## EGF-like domain-containing protein (C01B10.6), Caenorhabditis elegans

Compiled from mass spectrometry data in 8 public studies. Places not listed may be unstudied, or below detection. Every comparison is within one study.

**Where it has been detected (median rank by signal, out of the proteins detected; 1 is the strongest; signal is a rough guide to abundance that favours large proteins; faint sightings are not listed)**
  intestine  no. 1500 of 2100 (1 study)
  whole body  no. 2600 of 5100 (3 studies, 2000 to 2800)
  whole animal  no. 4100 of 6000 (1 study)

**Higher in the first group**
  adult day 10 vs adult day 1 — single whole adult Caenorhabditis elegans worms — 2.5x (n=10)
  adult day 10 vs adult day 5 — single whole adult Caenorhabditis elegans worms — 3.6x (n=10)
  UV-B (60 mJ/cm2, 6 h) vs mock treatment — whole L1 larvae of Caenorhabditis elegans (wild type N2) — 2.2x (n=5)
  UV-B (60 mJ/cm2, 6 h) vs mock treatment — whole L1 larvae of Caenorhabditis elegans lin-52(n771) mutants — 2.2x (n=5)
  daf-2(e1370) vs wild type, both at day 15 of adulthood — whole adult C. elegans worms — 2.3x (n=4)
  Pseudomonas aeruginosa PA14 infection vs E. coli OP50 in wild-type worms — whole adult Caenorhabditis elegans wild-type N2 worms — 3x (n=5)
  Pseudomonas aeruginosa PA14 infection vs E. coli OP50 in npr-8 mutant worms — whole adult Caenorhabditis elegans npr-8 mutant worms — 3.6x (n=5)

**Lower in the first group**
  ncl-1 RNAi vs control RNAi at adult day 2 — whole adult Caenorhabditis elegans worms fed E. coli HT115 — 1.7x (n=5)

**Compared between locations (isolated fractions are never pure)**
  gonad vs intestine, single-worm tissue — Caenorhabditis elegans — quantified only in intestine, 1 worm (n=6)
  gonad vs intestine, tissue pooled from five worms — Caenorhabditis elegans — quantified only in intestine, 5 worms (n=4)